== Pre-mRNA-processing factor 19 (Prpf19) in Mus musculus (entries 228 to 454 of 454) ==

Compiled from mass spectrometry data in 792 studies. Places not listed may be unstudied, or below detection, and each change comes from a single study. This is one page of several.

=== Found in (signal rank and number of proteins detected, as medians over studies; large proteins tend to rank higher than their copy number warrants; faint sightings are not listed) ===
* tibialis anterior muscle	no. 870 of 3000 (1 study)
* back skin	no. 960 of 3600 (1 study)
* dorsal root ganglion macrophages	no. 690 of 1900 (1 study)
* muscle-tendon junction	no. 930 of 3400 (1 study)
* sciatic nerve	no. 1200 of 5500 (6 studies, 950 to 1800)
* mast cells	no. 1300 of 6600 (1 study)
* gonadal white adipocytes	no. 1400 of 7600 (1 study)
* C2C12 myotubes	no. 990 of 3700 (4 studies, 590 to 1500)
* nucleus accumbens	no. 1200 of 5400 (1 study)
* intestinal crypts	no. 1000 of 3800 (2 studies, 760 to 1300)
* heart endothelial cells	no. 470 of 820 (1 study)
* MH22a cells	no. 1300 of 6300 (1 study)
* glomerulus	no. 1100 of 4200 (5 studies, 930 to 1200)
* type II pneumocytes	no. 670 of 1600 (1 study)
* prostate	no. 930 of 3100 (2 studies, 700 to 1200)
* Hoxb8-derived macrophages	no. 1200 of 5100 (2 studies, 1100 to 1300)
* bone marrow inflammatory monocytes	no. 1400 of 6700 (1 study)
* colon tuft cells	no. 490 of 830 (1 study)
* lung endothelial cells	no. 510 of 900 (1 study)
* full-grown oocytes	no. 960 of 3200 (2 studies, 870 to 1000)
* kidney	no. 1200 of 4900 (24 studies, middle half 1000 to 1400)
* Th17 cells	no. 1100 of 4600 (2 studies, 480 to 1800)
* bone marrow-derived dendritic cells	no. 910 of 2900 (2 studies, 740 to 1100)
* left atrium	no. 1200 of 5300 (2 studies)
* late 1-cell embryo	no. 1300 of 5200 (2 studies, 1200 to 1300)
* hepatocellular carcinoma tumor	no. 580 of 1100 (1 study)
* colon secretory progenitor cells	no. 590 of 1100 (1 study)
* right atrium	no. 1300 of 5500 (2 studies)
* monocytic MDSCs	no. 760 of 1900 (1 study)
* adipose tissue	no. 1400 of 6500 (1 study)
* cortical astrocytes	no. 1100 of 3900 (2 studies, 540 to 1700)
* liver-recruited macrophages	no. 1200 of 4600 (1 study)
* midbrain	no. 1300 of 5100 (1 study)
* brain	no. 1300 of 5000 (43 studies, middle half 1100 to 1700)
* C2C12 myoblasts	no. 760 of 1700 (1 study)
* skin	no. 950 of 2600 (4 studies, 660 to 1400)
* late 2-cell embryo	no. 1300 of 5200 (2 studies, 1300 to 1400)
* saliva	no. 970 of 2700 (1 study)
* kidney abscess (Mus musculus with Staphylococcus aureus)	no. 860 of 2100 (1 study)
* alveolar macrophages	no. 1200 of 4000 (1 study)
* cerebral cortex	no. 1300 of 4800 (14 studies, middle half 1200 to 1700)
* MII oocytes	no. 1400 of 5200 (3 studies, 1200 to 1500)
* suprachiasmatic nucleus	no. 740 of 1500 (1 study)
* peripheral nerve	no. 1000 of 2900 (1 study)
* circle of Willis	no. 1200 of 4000 (1 study)
* 8-cell embryo	no. 1200 of 3900 (2 studies, 1100 to 1300)
* synovial fluid	no. 840 of 2000 (1 study)
* liver sinusoidal endothelial cells	no. 1500 of 6500 (1 study)
* cecal submucosal edema	no. 880 of 2100 (1 study)
* liver	no. 1400 of 4800 (83 studies, middle half 1100 to 1700)
* heart left ventricle	no. 1300 of 4200 (5 studies, 580 to 1400)
* hypothalamus	no. 1400 of 5000 (8 studies, middle half 1100 to 2000)
* skin fibroblasts	no. 1400 of 5400 (1 study)
* diaphragm	no. 1500 of 6100 (1 study)
* left ventricle	no. 1400 of 4800 (5 studies, 1300 to 1600)
* frontal cortex	no. 1500 of 5400 (2 studies, 1200 to 1700)
* striatum	no. 1500 of 5400 (8 studies, middle half 1300 to 1600)
* subcutaneous white adipose tissue	no. 1600 of 6100 (3 studies, 1300 to 2000)
* 4-cell embryo	no. 1200 of 3600 (2 studies)
* extensor digitorum longus muscle	no. 1200 of 3400 (2 studies, 880 to 1500)
* cardiomyocytes	no. 1600 of 5800 (2 studies, 1300 to 1800)
* tendon	no. 1100 of 3000 (2 studies, 740 to 1500)
* right ventricle	no. 1400 of 4900 (3 studies, 1300 to 1500)
* thalamus	no. 1900 of 8800 (1 study)
* brainstem	no. 1500 of 5000 (2 studies, 960 to 2000)
* hippocampus	no. 1400 of 4200 (39 studies, middle half 1200 to 1600)
* epididymal white adipose tissue	no. 1500 of 4800 (5 studies, 1100 to 2100)
* superior mesenteric artery	no. 1000 of 2400 (1 study)
* spinal cord	no. 1200 of 3400 (4 studies, 970 to 1800)
* oocytes	no. 1300 of 3600 (4 studies, 1000 to 1700)
* bone marrow-derived dendritic cells (Mus musculus with Murine coronavirus)	no. 1100 of 2600 (1 study)
* bone marrow-derived macrophages (Mus musculus with Mycobacterium avium)	no. 1000 of 2100 (1 study)
* quadriceps muscle	no. 1200 of 3100 (3 studies, 1000 to 2600)
* heart	no. 1400 of 3700 (29 studies, middle half 1100 to 1800)
* B16 cells	no. 1700 of 5600 (1 study)
* skeletal muscle	no. 1400 of 3700 (12 studies, middle half 1200 to 1900)
* prefrontal cortex	no. 1700 of 5600 (4 studies, 1100 to 2300)
* brown adipose tissue	no. 1500 of 4600 (9 studies, middle half 1300 to 1600)
* 1-cell embryo	no. 1200 of 2500 (1 study)
* oocytes and preimplantation embryos	no. 1200 of 2600 (1 study)
* granulosa cells	no. 1400 of 3200 (1 study)
* muscle	no. 1400 of 3500 (2 studies, 1300 to 1600)
* cortico-hippocampal neurons	no. 1500 of 3800 (1 study)
* cortex	no. 1400 of 3400 (4 studies, 990 to 4200)
* GT1-7 cells	no. 1500 of 3700 (1 study)
* back skin dermis	no. 1100 of 1900 (1 study)
* kidney (Mus musculus with Mouse kidney parvovirus)	no. 1200 of 2100 (1 study)
* ear dermis	no. 1100 of 2000 (1 study)
* cardiac endothelial cells	no. 1200 of 2100 (1 study)
* corpus callosum	no. 1800 of 5100 (2 studies, 1600 to 2000)
* flexor digitorum brevis muscle	no. 1100 of 1700 (1 study)
* soleus muscle	no. 1800 of 4800 (5 studies, 1100 to 2300)
* medial prefrontal cortex	no. 1300 of 2400 (1 study)
* Th2 cells	no. 2300 of 7200 (2 studies, 630 to 3900)
* gastrocnemius muscle	no. 1700 of 4100 (3 studies, 1600 to 2500)
* 2-cell embryo	no. 1300 of 2200 (1 study)
* dentate gyrus	no. 2000 of 4700 (1 study)
* kidney cortex	no. 1200 of 1800 (1 study)
* sperm	no. 1900 of 4200 (3 studies, 1500 to 3000)
* ventral tegmental area	no. 1800 of 3200 (1 study)
* cultured hippocampal neurons	no. 3100 of 4400 (1 study)

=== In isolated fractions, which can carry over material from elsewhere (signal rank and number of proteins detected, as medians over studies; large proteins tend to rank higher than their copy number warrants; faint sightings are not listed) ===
* C2C12 cells, nucleus	no. 57 of 5800 (1 study)
* brain, nucleus	no. 49 of 3100 (1 study)
* embryonic stem cells, nuclear extract	no. 56 of 3200 (2 studies, 51 to 61)
* liver, nucleus	no. 57 of 2800 (1 study)
* liver, pericentric heterochromatin	no. 55 of 2100 (1 study)
* brain, pericentric heterochromatin	no. 70 of 2800 (1 study)
* pluripotent stem cells, chromatin	no. 100 of 5600 (1 study)
* leptotene/zygotene spermatocytes, chromatin	no. 72 of 1700 (1 study)
* pachytene/diplotene/diakinesis spermatocytes, chromatin	no. 83 of 2000 (1 study)
* early differentiated embryonic stem cells, chromatin	no. 130 of 4200 (1 study)
* embryonic fibroblasts, chromatin gradient fraction 3	no. 69 of 990 (1 study)
* embryonic fibroblasts, chromatin gradient fraction 2	no. 120 of 1900 (1 study)
* stem cells, chromatin	no. 180 of 4300 (1 study)
* retina outer nuclear layer, outer nuclear layer	no. 180 of 3200 (1 study)
* epiblast stem cells, chromatin	no. 200 of 4000 (1 study)
* embryonic fibroblasts, chromatin gradient fraction 4	no. 140 of 1900 (1 study)
* embryonic stem cells, chromatin	no. 200 of 3400 (6 studies, 95 to 290)
* forebrain excitatory neurons, nucleus	no. 160 of 2100 (1 study)
* J774 macrophages, light membranes	no. 200 of 3100 (1 study)
* T-cell blasts, exosomes	no. 240 of 3100 (1 study)
* MC38 cells, culture medium	no. 180 of 1800 (1 study)
* GT1-7 cells, light organelle pellet	no. 290 of 3500 (1 study)
* retina photoreceptor segments, photoreceptor segments	no. 270 of 3000 (1 study)
* hepatic stellate cells, membranes	no. 330 of 3900 (1 study)
* iKras PDAC cells, OOPS organic phase	no. 280 of 2600 (1 study)
* retina, membranes	no. 350 of 4200 (1 study)
* embryonic stem cells, nucleus	no. 370 of 4200 (3 studies, 160 to 370)
* embryonic stem cells, cytosol	no. 340 of 3300 (1 study)
* SCLC cells, extracellular vesicles	no. 290 of 2300 (1 study)
* GT1-7 cells, mitochondria	no. 360 of 3400 (1 study)
* neocortex, 80S ribosomes	no. 300 of 2200 (1 study)
* Engelbreth-Holm-Swarm sarcoma, extracellular matrix	no. 270 of 1600 (1 study)
* cancer-associated fibroblasts, culture medium	no. 390 of 3400 (1 study)
* pancreatic cancer cells, culture medium	no. 360 of 2800 (1 study)
* 3T3-J2 fibroblasts, culture medium	no. 230 of 1100 (1 study)
* pancreas, extracellular matrix-enriched fraction	no. 240 of 1200 (1 study)
* embryonic stem cells, mitotic chromosomes	no. 390 of 3100 (1 study)
* mesothelial cells, membranes	no. 550 of 6000 (1 study)
* small intestinal epithelial cells, membranes	no. 590 of 6400 (1 study)
* splenic dendritic cells, intracellular compartment	no. 280 of 1500 (1 study)
* Neuro-2a cells, insoluble fraction	no. 220 of 800 (1 study)
* bone marrow, membranes	no. 720 of 8500 (1 study)
* MH-S cells, extracellular vesicles	no. 520 of 4300 (1 study)
* bone marrow c-Kit+ cells, culture medium	no. 280 of 1000 (1 study)
* neocortex, polysomes	no. 390 of 2000 (1 study)
* MIN6 cells, culture medium	no. 290 of 1100 (1 study)
* splenic dendritic cells, plasma membrane	no. 330 of 1400 (1 study)
* cortical neuron soma, soma	no. 700 of 5800 (1 study)
* bone marrow, cytoplasm	no. 800 of 7300 (1 study)
* C2C12 cells, cytoplasm	no. 790 of 6900 (1 study)
* brain endothelial cells, culture medium	no. 440 of 2000 (1 study)
* bone marrow neutrophils, neutrophil extracellular traps	no. 680 of 4600 (1 study)
* frontal cortex, synaptosomes	no. 600 of 3000 (1 study)
* brain endothelial cells, extracellular vesicles	no. 800 of 4900 (1 study)
* gonadal white adipocytes, culture medium	no. 950 of 6900 (1 study)
* bone marrow neutrophils, neutrophil extracellular traps (Mus musculus with SFTS virus)	no. 760 of 4200 (1 study)
* 8661 pancreatic cancer cells, culture medium	no. 620 of 2600 (1 study)
* cortical cultures, culture medium	no. 620 of 2500 (1 study)
* small intestinal epithelial cells, cytosol	no. 920 of 4900 (1 study)
* pancreas, soluble fraction	no. 830 of 4000 (1 study)
* cortical cultures, culture medium (Mus musculus with Human alphaherpesvirus 1)	no. 680 of 2600 (1 study)
* brain microvessels, microvascular fragments	no. 1400 of 9100 (1 study)
* brown adipose tissue, mitochondria	no. 1000 of 4300 (1 study)
* liver, post-nuclear supernatant	no. 1000 of 3800 (1 study)
* T-cell blasts, T-cell immunological synaptosomes	no. 940 of 3300 (1 study)
* mesothelial cells, cytosol	no. 1100 of 4200 (1 study)
* heart left ventricle, soluble fraction	no. 1000 of 3800 (1 study)
* liver, nuclear extract	no. 1400 of 6500 (1 study)
* lung, nuclear extract	no. 1700 of 7400 (1 study)
* heart, membranes	no. 1400 of 4900 (1 study)
* cerebral cortex, cytosol	no. 1900 of 8200 (1 study)
* hippocampus, cytosol	no. 1900 of 7800 (1 study)
* cerebral cortex, synaptoneurosomes	no. 2600 of 8600 (1 study)

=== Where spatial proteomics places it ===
* nucleus	liver, RAW264.7 cells
* nucleus, non-chromatin	E14TG2a cells

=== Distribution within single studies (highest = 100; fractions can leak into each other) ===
* spleen 100, thymus 84, lung 5
* blastocyst 100, morula 69, 4-cell embryo 50, 8-cell embryo 49, down to MII oocytes 41
* microglia 100, BV-2 cells 49, cultured microglia 33
* bone marrow 100, large intestine 79, spleen 76, small intestine 64, down to skeletal muscle 39
* paw skin 100, dorsal root ganglion 93, sciatic nerve 55, dorsal spinal cord 38
* fractions of neural stem cells: nucleus 100, whole 27, cytosol 25
* rod photoreceptors 100, cone photoreceptors 61, retina 38
* fractions of 4T1 cells: small extracellular vesicles 100, large extracellular vesicles 47, 2800 g pellet 33, blebbisomes 19, down to motile vesicles 5

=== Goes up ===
* secreted proteins in concentrated culture supernatant of mouse 9091 pancreatic cancer cells | trametinib plus nintedanib (3 days) vs untreated | 2.4× (n=3)
* secreted proteins in concentrated culture supernatant of mouse 9091 pancreatic cancer cells | trametinib plus nintedanib (7 days) vs untreated | 1.9× (n=3)
* blastocysts from C57BL/6J female x PWK/PhJ male mice, cultured in vitro from 8-cell embryos vs full-grown oocytes of C57BL/6J female mice | blastocyst vs full-grown oocyte | 3.3× (n=2)
* decellularized extracellular matrix of colon from mice | DSS colitis day 10 vs healthy | 1.7× (n=5)
* EpCAM+ colonic epithelial cells sorted from distal colon of C57BL/6 mice | wild-type C. rodentium-attached cells (6 dpi) vs uninfected | 1.3× (n=3)
* EpCAM+ colonic epithelial cells sorted from distal colon of C57BL/6 mice | CRM12 C. rodentium-attached cells (6 dpi) vs uninfected | 1.4× (n=3)
* mouse embryonic fibroblasts and early iPSC colonies during reprogramming with Yamanaka factors | CYLD-deficient vs wild-type, day 4 of reprogramming | 1.6× (n=3)
* epididymal visceral white adipose tissue of mice | 4 weeks high-fat diet then 4 weeks chow vs 8 weeks regular chow | 2× (n=5)
* kidney of adult mice | unilateral ureteral obstruction vs sham operation | 2.5× (n=5)
* primary hepatocytes isolated from liver of adult male C57BL/6NTac mice and 2D-cultured vs liver of adult male C57BL/6NTac mice | 24 h 2D culture of primary hepatocytes vs whole liver | 2.6× (n=8)

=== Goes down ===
* B cells purified from lymph nodes of adult C57BL/6 mice | anti-CD40 + IL-4 (40 h) vs naive | 1.7× (n=3)
* B cells purified from lymph nodes of adult C57BL/6 mice | anti-IgM + anti-CD40 + IL-4 (40 h) vs naive | 1.7× (n=3)
* B cells purified from lymph nodes of adult C57BL/6 mice | anti-IgM + IL-4 (40 h) vs naive | 1.9× (n=3)
* cytoplasmic fraction of bone marrow cells from INR leukemic mice co-cultured with bone marrow endothelial cells | Compound 27 Elovl1 inhibitor (5 days) vs vehicle | 1.5× (n=3)
* conditioned medium (secretome) of cultured wild-type mouse bone marrow-derived macrophages | M1 polarisation vs M0, wild-type macrophages | 1.7× (n=4)
* brain of C57BL/6J mice | 4 weeks vs 1 week of age | 1.6× (n=9)
* neutrophils differentiated from mouse Hoxb8 cells for 4 days vs mouse Hoxb8 cell-derived progenitors, before differentiation | day 4 neutrophils vs day 0 progenitors, control cells | 1.5× (n=3)
* mini-gut organoids grown from mouse Lgr5+ intestinal stem cells in Matrigel | differentiated enterocyte-like state (Wnt inhibition with IWP-2) vs crypt-like state (Wnt stimulation with CHIR99021) | 1.6× (n=3)
* mini-gut organoids grown in Matrigel from mouse Lgr5+ intestinal stem cells | differentiated (Wnt inhibition, IWP-2) vs crypt-like (Wnt stimulation, CHIR99021) | 1.5× (n=3)
* kidney of C57BL/6J mice | 4 weeks vs 1 week of age | 1.8× (n=10)
* cultured primary mouse mast cells | IL-4 vs untreated | 1.8× (n=4)
* cultured primary mouse mast cells | IgE and IL-4 vs untreated | 2× (n=4)
* mouse NIH-3T3 fibroblasts | valinomycin with oleic acid vs valinomycin alone | 1.6× (n=3)
* oocytes isolated from mouse ovaries | postnatal day 5 vs day 2 | 1.6× (n=6)

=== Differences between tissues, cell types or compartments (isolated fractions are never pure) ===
* extracellular vesicles from mouse 4T1 breast cancer cells | MoVes vs small EVs | 17× lower (n=3)
* extracellular vesicles from mouse 4T1 breast cancer cells | MoVes vs large EVs | 10× lower (n=3)
* Mus musculus | brain capillary fraction vs whole brain lysate | 1.8× higher (n=4)
* Mus musculus | isolated brain endothelial cells vs full brain tissue | 2.2× higher (n=4)
* Mus musculus synaptic membranes | cerebellum vs hippocampus, males | 3.1× higher (n=4)
* Mus musculus | dentate gyrus granule cells vs CA pyramidal cells | 1.9× higher (n=2)
* Mus musculus | dorsal spinal cord vs dorsal root ganglia | 2.4× lower (n=6)
* fractions of E14 mouse embryonic stem cells | nuclear extract vs cytosolic fraction | 3.6× higher (n=2)
* Mus musculus | kidney vs brain | 1.4× lower (n=2)
* Mus musculus nuclear extract | kidney vs liver, ZT4 | 1.8× lower (n=3)
* Mus musculus nuclear extract | kidney vs liver, ZT7 | 1.7× lower (n=3)
* Mus musculus nuclear extract | lung vs liver, ZT7 | 2.1× lower (n=3)
* mouse neural stem cells | nucleus vs whole cell input | 3.7× higher (n=4)
* mouse neural stem cells | nucleus vs cytosol | 3.9× higher (n=4)
* Mus musculus | pDC vs cDC1 | 1.6× lower (n=4)
* Mus musculus | outer nuclear layer vs photoreceptor segments, in control mice | 1.6× higher (n=6)
* Mus musculus T-cell blasts | TIS vs parental cell lysate | 2.4× lower (n=3)
* Mus musculus T-cell blasts | exosomes vs parental cell lysate | 4.3× higher (n=3)
* Mus musculus T-cell blasts | exosomes vs parental cell lysate | 2.3× lower (n=3)